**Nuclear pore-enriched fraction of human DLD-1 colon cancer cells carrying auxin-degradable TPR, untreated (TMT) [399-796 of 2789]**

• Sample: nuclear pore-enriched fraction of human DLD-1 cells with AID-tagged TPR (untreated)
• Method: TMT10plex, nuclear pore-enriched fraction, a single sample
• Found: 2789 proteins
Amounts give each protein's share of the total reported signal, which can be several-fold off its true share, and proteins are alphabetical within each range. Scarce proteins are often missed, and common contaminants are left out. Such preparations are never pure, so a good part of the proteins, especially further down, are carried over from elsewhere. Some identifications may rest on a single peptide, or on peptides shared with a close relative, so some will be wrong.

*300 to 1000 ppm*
• ACTG1 – Actin, cytoplasmic 2
• AIFM1 – Apoptosis-inducing factor 1, mitochondrial
• AKAP2 – A-kinase anchor protein 2
• ARHGAP32 – Rho GTPase-activating protein 32
• ARID2 – AT-rich interactive domain-containing protein 2
• ARPC5 – Actin-related protein 2/3 complex subunit 5
• ATP2A2 – Sarcoplasmic/endoplasmic reticulum calcium ATPase 2
• ATP5F1A – ATP synthase F(1) complex subunit alpha, mitochondrial
• ATRX – Transcriptional regulator ATRX
• BOD1L1 – Biorientation of chromosomes in cell division protein 1-like 1
• BRD8 – Bromodomain-containing protein 8
• CAPZA2 – F-actin-capping protein subunit alpha-2
• CBX3 – Chromobox protein homolog 3
• CBX8 – Chromobox protein homolog 8
• CCAR1 – Cell division cycle and apoptosis regulator protein 1
• CD55 – Complement decay-accelerating factor
• CDH1 – Cadherin-1
• CHD8 – Chromodomain-helicase-DNA-binding protein 8
• CIRBP – Cold-inducible RNA-binding protein
• CLIP2 – CAP-Gly domain-containing linker protein 2
• CPSF6 – Cleavage and polyadenylation specificity factor subunit 6
• CRAT – Carnitine O-acetyltransferase
• CTNNB1 – Catenin beta-1
• CTNND1 – Catenin delta-1
• CTR9 – RNA polymerase-associated protein CTR9 homolog
• DARS1 – Aspartate--tRNA ligase, cytoplasmic
• DCAF13 – DDB1- and CUL4-associated factor 13
• DCTN1 – Dynactin subunit 1
• DDX27 – Probable ATP-dependent RNA helicase DDX27
• DDX47 – Probable ATP-dependent RNA helicase DDX47
• DHX8 – ATP-dependent RNA helicase DHX8
• DLG1 – Disks large homolog 1
• DMAP1 – DNA methyltransferase 1-associated protein 1
• DNAJA3 – DnaJ homolog subfamily A member 3, mitochondrial
• DPF2 – Zinc finger protein ubi-d4
• DRG1 – Developmentally-regulated GTP-binding protein 1
• DSC2 – Desmocollin-2
• EED – Polycomb protein EED
• EEF2 – Elongation factor 2
• EIF2S1 – Eukaryotic translation initiation factor 2 subunit 1
• EIF2S2 – Eukaryotic translation initiation factor 2 subunit 2
• EIF4A3 – Eukaryotic initiation factor 4A-III
• EMG1 – Ribosomal RNA small subunit methyltransferase NEP1
• ERC1 – ELKS/Rab6-interacting/CAST family member 1
• FIP1L1 – Pre-mRNA 3'-end-processing factor FIP1
• FLII – Protein flightless-1 homolog
• FXR1 – RNA-binding protein FXR1
• GAR1 – H/ACA ribonucleoprotein complex subunit 1
• GATAD2B – Transcriptional repressor p66-beta
• GLYR1 – Cytokine-like nuclear factor N-PAC
• GNL3 – Guanine nucleotide-binding protein-like 3
• GRWD1 – Glutamate-rich WD repeat-containing protein 1
• GTF3C2 – General transcription factor 3C polypeptide 2
• HMGB3 – High mobility group protein B3
• HSP90AA1 – Heat shock protein HSP 90-alpha
• HSP90B1 – Endoplasmin
• HSPD1 – 60 kDa heat shock protein, mitochondrial
• IMMT – MICOS complex subunit MIC60
• ITGB4 – Integrin beta-4
• ITPR3 – Inositol 1,4,5-trisphosphate-gated calcium channel ITPR3
• ITPRID2 – Protein ITPRID2
• IWS1 – Protein IWS1 homolog
• KDM2A – Lysine-specific demethylase 2A
• KDM5A – Lysine-specific demethylase 5A
• KIFC1 – Kinesin-like protein KIFC1
• KRI1 – Protein KRI1 homolog
• LRRC59 – Leucine-rich repeat-containing protein 59
• LUC7L2 – Putative RNA-binding protein Luc7-like 2
• LUC7L3 – Luc7-like protein 3
• LYAR – Cell growth-regulating nucleolar protein
• MAP1S – Microtubule-associated protein 1S
• MAP7 – Ensconsin
• MARK2 – Serine/threonine-protein kinase MARK2
• MED13 – Mediator of RNA polymerase II transcription subunit 13
• MED16 – Mediator of RNA polymerase II transcription subunit 16
• MED17 – Mediator of RNA polymerase II transcription subunit 17
• METAP1 – Methionine aminopeptidase 1
• MFAP1 – Microfibrillar-associated protein 1
• MPHOSPH8 – M-phase phosphoprotein 8
• MPP7 – MAGUK p55 subfamily member 7
• MYO5A – Unconventional myosin-Va
• MYO5B – Unconventional myosin-Vb
• MYOF – Myoferlin
• NCOA5 – Nuclear receptor coactivator 5
• NIPBL – Nipped-B-like protein
• NOL10 – Nucleolar protein 10
• NOL8 – Nucleolar protein 8
• NSD3 – Histone-lysine N-methyltransferase NSD3
• NUP37 – Nucleoporin Nup37
• NUP50 – Nuclear pore complex protein Nup50
• NUP58 – Nucleoporin p58/p45
• NUP62 – Nuclear pore glycoprotein p62
• PA2G4 – Proliferation-associated protein 2G4
• PCBP1 – Poly(rC)-binding protein 1
• PCF11 – Pre-mRNA cleavage complex 2 protein Pcf11
• PCNT – Pericentrin
• PHF5A – PHD finger-like domain-containing protein 5A
• PHF6 – PHD finger protein 6
• PKP3 – Plakophilin-3
• PLEKHA6 – Pleckstrin homology domain-containing family A member 6
• PLEKHA7 – Pleckstrin homology domain-containing family A member 7
• PNKP – Bifunctional polynucleotide phosphatase/kinase
• PNPT1 – Polyribonucleotide nucleotidyltransferase 1, mitochondrial
• POLR2A – DNA-directed RNA polymerase II subunit RPB1
• PPIG – Peptidyl-prolyl cis-trans isomerase G
• PPIH – Peptidyl-prolyl cis-trans isomerase H
• PPIL1 – Peptidyl-prolyl cis-trans isomerase-like 1
• PRKAR2A – cAMP-dependent protein kinase type II-alpha regulatory subunit
• PRP4K – Serine/threonine-protein kinase PRP4 homolog
• PRSS23 – Serine protease 23
• PTPN13 – Tyrosine-protein phosphatase non-receptor type 13
• RACGAP1 – Rac GTPase-activating protein 1
• RAD21 – Double-strand-break repair protein rad21 homolog
• RBBP4 – Histone-binding protein RBBP4
• RBBP5 – Retinoblastoma-binding protein 5
• RBBP7 – Histone-binding protein RBBP7
• RBM15 – RNA-binding protein 15
• RBM19 – Probable RNA-binding protein 19
• RBM22 – Pre-mRNA-splicing factor RBM22
• RBM26 – RNA-binding protein 26
• RBM27 – RNA-binding protein 27
• RBM6 – RNA-binding protein 6
• RBPJ – Recombining binding protein suppressor of hairless
• RCL1 – RNA 3'-terminal phosphate cyclase-like protein
• RDX – Radixin
• RFC2 – Replication factor C subunit 2
• RPA1 – Replication protein A 70 kDa DNA-binding subunit
• RPL23 – Large ribosomal subunit protein uL14
• RPL6 – Large ribosomal subunit protein eL6
• RPN1 – Dolichyl-diphosphooligosaccharide--protein glycosyltransferase subunit 1
• RPS2 – Small ribosomal subunit protein uS5
• RRP15 – RRP15-like protein
• RSBN1L – Lysine-specific demethylase RSBN1L
• RSL1D1 – Ribosomal L1 domain-containing protein 1
• SARG – Specifically androgen-regulated gene protein
• SEH1L – Nucleoporin SEH1
• SEPTIN10 – Septin-10
• SERBP1 – SERPINE1 mRNA-binding protein 1
• SETD1A – Histone-lysine N-methyltransferase SETD1A
• SF3A3 – Splicing factor 3A subunit 3
• SH3KBP1 – SH3 domain-containing kinase-binding protein 1
• SKP1 – S-phase kinase-associated protein 1
• SLC25A3 – Solute carrier family 25 member 3
• SLTM – SAFB-like transcription modulator
• SMC2 – Structural maintenance of chromosomes protein 2
• SMC4 – Structural maintenance of chromosomes protein 4
• SNRPA1 – U2 small nuclear ribonucleoprotein A'
• SPECC1L – Cytospin-A
• SRSF1 – Serine/arginine-rich splicing factor 1
• SRSF7 – Serine/arginine-rich splicing factor 7
• STAG1 – Cohesin subunit SA-1
• SUZ12 – Polycomb protein SUZ12
• TAF6 – Transcription initiation factor TFIID subunit 6
• TASOR – Protein TASOR
• TFIP11 – Tuftelin-interacting protein 11
• THOC3 – THO complex subunit 3
• TMEM209 – Transmembrane protein 209
• TMOD3 – Tropomodulin-3
• TMPO – c("Lamina-associated polypeptide 2, isoforms beta/gamma
• TOE1 – Target of EGR1 protein 1
• TOX4 – TOX high mobility group box family member 4
• TRRAP – Transformation/transcription domain-associated protein
• TUBA4A – Tubulin alpha-4A chain
• UBAP2L – Ubiquitin-associated protein 2-like
• VAPA – Vesicle-associated membrane protein-associated protein A
• VCP – Transitional endoplasmic reticulum ATPase
• VIRMA – Protein virilizer homolog
• VRK2 – Serine/threonine-protein kinase VRK2
• WDR1 – WD repeat-containing protein 1
• WTAP – Pre-mRNA-splicing regulator WTAP
• XRCC1 – DNA repair protein XRCC1
• XRN2 – 5'-3' exoribonuclease 2
• ZC3H13 – Zinc finger CCCH domain-containing protein 13
• ZC3H4 – Zinc finger CCCH domain-containing protein 4
• ZC3HAV1 – Zinc finger CCCH-type antiviral protein 1
• ZMYM2 – Zinc finger MYM-type protein 2
• ZNF207 – BUB3-interacting and GLEBS motif-containing protein ZNF207

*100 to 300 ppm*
• AAAS – Aladin
• ACLY – ATP-citrate synthase
• AFF4 – AF4/FMR2 family member 4
• AGR2 – Anterior gradient protein 2 homolog
• ALPP – Alkaline phosphatase, placental type
• ANAPC1 – Anaphase-promoting complex subunit 1
• AP2A2 – AP-2 complex subunit alpha-2
• AP2B1 – AP-2 complex subunit beta
• API5 – Apoptosis inhibitor 5
• APOBEC3B – DNA dC->dU-editing enzyme APOBEC-3B
• ARID4B – AT-rich interactive domain-containing protein 4B
• ATP1A1 – Sodium/potassium-transporting ATPase subunit alpha-1
• ATXN2 – Ataxin-2
• BOP1 – Ribosome biogenesis protein BOP1
• BRCA1 – Breast cancer type 1 susceptibility protein
• BRD3 – Bromodomain-containing protein 3
• CABIN1 – Calcineurin-binding protein cabin-1
• CACTIN – Splicing factor Cactin
• CANX – Calnexin
• CARMIL1 – F-actin-uncapping protein LRRC16A
• CD2BP2 – CD2 antigen cytoplasmic tail-binding protein 2
• CDC42BPA – Serine/threonine-protein kinase MRCK alpha
• CDC73 – Parafibromin
• CEP170 – Centrosomal protein of 170 kDa
• CEP170B – Centrosomal protein of 170 kDa protein B
• CHAF1A – Chromatin assembly factor 1 subunit A
• CHAF1B – Chromatin assembly factor 1 subunit B
• CHD2 – Chromodomain-helicase-DNA-binding protein 2
• CHD3 – Chromodomain-helicase-DNA-binding protein 3
• CHD7 – Chromodomain-helicase-DNA-binding protein 7
• COPA – Coatomer subunit alpha
• CPSF4 – Cleavage and polyadenylation specificity factor subunit 4
• CRNKL1 – Crooked neck-like protein 1
• CSRP1 – Cysteine and glycine-rich protein 1
• CSTF2 – Cleavage stimulation factor subunit 2
• CWC15 – Spliceosome-associated protein CWC15 homolog
• CWC22 – Pre-mRNA-splicing factor CWC22 homolog
• DCTN2 – Dynactin subunit 2
• DDX18 – ATP-dependent RNA helicase DDX18
• DDX24 – ATP-dependent RNA helicase DDX24
• DDX39B – Spliceosome RNA helicase DDX39B
• DDX3Y – ATP-dependent RNA helicase DDX3Y
• DDX41 – Probable ATP-dependent RNA helicase DDX41
• DLG5 – Disks large homolog 5
• DNAJA1 – DnaJ homolog subfamily A member 1
• DNAJA2 – DnaJ homolog subfamily A member 2
• DNTTIP2 – Deoxynucleotidyltransferase terminal-interacting protein 2
• DPYSL2 – Dihydropyrimidinase-related protein 2
• EBNA1BP2 – Probable rRNA-processing protein EBP2
• EEF1A2 – Elongation factor 1-alpha 2
• EEF1G – Elongation factor 1-gamma
• EIF2AK2 – Interferon-induced, double-stranded RNA-activated protein kinase
• ELOA – Elongin-A
• EMC1 – ER membrane protein complex subunit 1
• EPB41 – Protein 4.1
• EPB41L2 – Band 4.1-like protein 2
• ERCC2 – General transcription and DNA repair factor IIH helicase subunit XPD
• ERH – Enhancer of rudimentary homolog
• ESF1 – ESF1 homolog
• EXOSC9 – Exosome complex component RRP45
• EZH2 – Histone-lysine N-methyltransferase EZH2
• FAM83H – Protein FAM83H
• FAM98A – Protein FAM98A
• FLOT1 – Flotillin-1
• FNBP4 – Formin-binding protein 4
• FTSJ3 – pre-rRNA 2'-O-ribose RNA methyltransferase FTSJ3
• GPATCH8 – G patch domain-containing protein 8
• GTF2H1 – General transcription factor IIH subunit 1
• GTF2I – General transcription factor II-I
• GTF3C5 – General transcription factor 3C polypeptide 5
• HELLS – Lymphoid-specific helicase
• HIRA – Protein HIRA
• HMMR – Hyaluronan mediated motility receptor
• HP1BP3 – Heterochromatin protein 1-binding protein 3
• HSPB1 – Heat shock protein beta-1
• ISY1 – Pre-mRNA-splicing factor ISY1 homolog
• ITGA6 – Integrin alpha-6
• ITGAV – Integrin alpha-V
• KARS1 – Lysine--tRNA ligase
• KAT7 – Histone acetyltransferase KAT7
• KDM1B – Lysine-specific histone demethylase 2
• KIF20B – Kinesin-like protein KIF20B
• KIF21A – Kinesin-like protein KIF21A
• LDHB – L-lactate dehydrogenase B chain
• LLGL2 – LLGL scribble cell polarity complex component 2
• LRWD1 – Leucine-rich repeat and WD repeat-containing protein 1
• MAK16 – Protein MAK16 homolog
• MAP2 – Microtubule-associated protein 2
• MARS1 – Methionine--tRNA ligase, cytoplasmic
• MATR3 – Matrin-3
• MED4 – Mediator of RNA polymerase II transcription subunit 4
• MGA – MAX gene-associated protein
• MIDEAS – Mitotic deacetylase-associated SANT domain protein
• MIOS – GATOR2 complex protein MIOS
• MLLT3 – Protein AF-9
• MRTO4 – mRNA turnover protein 4 homolog
• MTCL1 – Microtubule cross-linking factor 1
• MTDH – Protein LYRIC
• MTUS1 – Microtubule-associated tumor suppressor 1
• MUC5AC – Mucin-5AC
• MVP – Major vault protein
• MYBBP1A – Myb-binding protein 1A
• MYO5C – Unconventional myosin-Vc
• MYO6 – Unconventional myosin-VI
• NDC1 – Nucleoporin NDC1
• NDUFS1 – NADH-ubiquinone oxidoreductase 75 kDa subunit, mitochondrial
• NELFE – Negative elongation factor E
• NFRKB – Nuclear factor related to kappa-B-binding protein
• NHS – Actin remodeling regulator NHS
• NOC2L – Nucleolar complex protein 2 homolog
• NOL7 – U3 small nucleolar RNA-associated protein NOL7
• NOP14 – Nucleolar protein 14
• NSD2 – Histone-lysine N-methyltransferase NSD2
• NSRP1 – Nuclear speckle splicing regulatory protein 1
• NUP210 – Nuclear pore membrane glycoprotein 210
• NUP43 – Nucleoporin Nup43
• OCLN – Occludin
• ORC2 – Origin recognition complex subunit 2
• ORC3 – Origin recognition complex subunit 3
• PAF1 – RNA polymerase II-associated factor 1 homolog
• PAFAH1B1 – Platelet-activating factor acetylhydrolase IB subunit beta
• PARD3 – Partitioning defective 3 homolog
• PATJ – InaD-like protein
• PDLIM5 – PDZ and LIM domain protein 5
• PES1 – Pescadillo homolog
• PGK1 – Phosphoglycerate kinase 1
• PHIP – PH-interacting protein
• PHLDB2 – Pleckstrin homology-like domain family B member 2
• PIN4 – Peptidyl-prolyl cis-trans isomerase NIMA-interacting 4
• PINX1 – PIN2/TERF1-interacting telomerase inhibitor 1
• PLEKHA5 – Pleckstrin homology domain-containing family A member 5
• PLK1 – Serine/threonine-protein kinase PLK1
• PLOD1 – Procollagen-lysine,2-oxoglutarate 5-dioxygenase 1
• PLS1 – Plastin-1
• POLR1E – DNA-directed RNA polymerase I subunit RPA49
• POLR1G – DNA-directed RNA polymerase I subunit RPA34
• POLR2B – DNA-directed RNA polymerase II subunit RPB2
• POP1 – Ribonucleases P/MRP protein subunit POP1
• PPIL2 – RING-type E3 ubiquitin-protein ligase PPIL2
• PPWD1 – Peptidylprolyl isomerase domain and WD repeat-containing protein 1
• PRPF38A – Pre-mRNA-splicing factor 38A
• PRRC2C – Protein PRRC2C
• PTPN2 – Tyrosine-protein phosphatase non-receptor type 2
• PWP1 – Periodic tryptophan protein 1 homolog
• RAN – GTP-binding nuclear protein Ran
• RBM12B – RNA-binding protein 12B
• RBM15B – Putative RNA-binding protein 15B
• RBM33 – RNA-binding protein 33
• RBM8A – RNA-binding protein 8A
• RFC4 – Replication factor C subunit 4
• RGPD5 – RANBP2-like and GRIP domain-containing protein 5/6
• RPL10A – Large ribosomal subunit protein uL1
• RPL11 – Large ribosomal subunit protein uL5
• RPL22 – Large ribosomal subunit protein eL22
• RPL8 – Large ribosomal subunit protein uL2
• RPN2 – Dolichyl-diphosphooligosaccharide--protein glycosyltransferase subunit 2
• RPS10 – Small ribosomal subunit protein eS10
• RPS11 – Small ribosomal subunit protein uS17
• RPS12 – Small ribosomal subunit protein eS12
• RPS19 – Small ribosomal subunit protein eS19
• RPS3 – Small ribosomal subunit protein uS3
• RPS4X – Small ribosomal subunit protein eS4, X isoform
• RPS5 – Small ribosomal subunit protein uS7
• RPS9 – Small ribosomal subunit protein uS4
• RRP1B – Ribosomal RNA processing protein 1 homolog B
• RRP8 – Ribosomal RNA-processing protein 8
• RSBN1 – Lysine-specific demethylase 9
• RSRC2 – Arginine/serine-rich coiled-coil protein 2
• RTF1 – RNA polymerase-associated protein RTF1 homolog
• RUNX2 – Runt-related transcription factor 2
• SEC13 – Protein SEC13 homolog
• SEPTIN8 – Septin-8
• SF1 – Splicing factor 1
• SHCBP1 – SHC SH2 domain-binding protein 1
• SIPA1L3 – Signal-induced proliferation-associated 1-like protein 3
• SLC12A2 – Solute carrier family 12 member 2
• SLU7 – Pre-mRNA-splicing factor SLU7
• SMARCA2 – SWI/SNF-related matrix-associated actin-dependent regulator of chromatin subfamily A member 2
• SMARCAL1 – SWI/SNF-related matrix-associated actin-dependent regulator of chromatin subfamily A-like protein 1
• SMARCD1 – SWI/SNF-related matrix-associated actin-dependent regulator of chromatin subfamily D member 1
• SNRNP27 – U4/U6.U5 small nuclear ribonucleoprotein 27 kDa protein
• SNRPA – U1 small nuclear ribonucleoprotein A
• SNRPC – U1 small nuclear ribonucleoprotein C
• SON – Protein SON
• SPTBN2 – Spectrin beta chain, non-erythrocytic 2
• SREK1 – Splicing regulatory glutamine/lysine-rich protein 1
• SRPRA – Signal recognition particle receptor subunit alpha
• SRRT – Serrate RNA effector molecule homolog
• SRSF10 – Serine/arginine-rich splicing factor 10
• SRSF9 – Serine/arginine-rich splicing factor 9
• STAU1 – Double-stranded RNA-binding protein Staufen homolog 1
• STEEP1 – STING ER exit protein
• SUMO1 – Small ubiquitin-related modifier 1
• SUN1 – SUN domain-containing protein 1
• TAF1 – Transcription initiation factor TFIID subunit 1
• TAF4 – Transcription initiation factor TFIID subunit 4
• TAF5 – Transcription initiation factor TFIID subunit 5
• TASOR2 – Protein TASOR 2
• TENT4B – Terminal nucleotidyltransferase 4B
• TGFBI – Transforming growth factor-beta-induced protein ig-h3
• THYN1 – Thymocyte nuclear protein 1
• TLK1 – Serine/threonine-protein kinase tousled-like 1
• TMEM43 – Transmembrane protein 43
• TRA2B – Transformer-2 protein homolog beta
• TUBA1C – Tubulin alpha-1C chain
• TUBB3 – Tubulin beta-3 chain
• TUBB4B – Tubulin beta-4B chain
• UBP1 – Upstream-binding protein 1
• UTP20 – Small subunit processome component 20 homolog
• UTP25 – U3 small nucleolar RNA-associated protein 25 homolog
• VDAC3 – Non-selective voltage-gated ion channel VDAC3
• WDHD1 – WD repeat and HMG-box DNA-binding protein 1
• WDR11 – WD repeat-containing protein 11
• WDR89 – WD repeat-containing protein 89
• YARS2 – Tyrosine--tRNA ligase, mitochondrial
• YEATS2 – YEATS domain-containing protein 2
• YTHDC2 – 3'-5' RNA helicase YTHDC2
• ZBTB7B – Zinc finger and BTB domain-containing protein 7B
• ZNF318 – Zinc finger protein 318
• ZNF592 – Zinc finger protein 592
• ZNF687 – Zinc finger protein 687